# Glutathione synthetase (GSS) in Gallus gallus

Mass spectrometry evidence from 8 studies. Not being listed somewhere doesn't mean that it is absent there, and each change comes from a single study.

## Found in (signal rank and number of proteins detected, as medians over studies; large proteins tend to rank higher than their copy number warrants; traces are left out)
• DT40 cells | rank 1100 of 5100 (2 studies, 1000 to 1200)
• brain | rank 1400 of 6300 (1 study)
• bursa of Fabricius (Gallus gallus with Reticuloendotheliosis virus) | rank 1400 of 5600 (1 study)
• liver | rank 1200 of 3300 (2 studies, 670 to 1700)
• midbrain | rank 1700 of 5800 (1 study)
• chondrogenic micromass culture | rank 1900 of 5900 (1 study)

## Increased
• chondrogenic micromass cultures from chicken embryonic limb bud chondroprogenitor cells; day 6 vs day 1 of chondrogenic culture: 2.2× (n=3)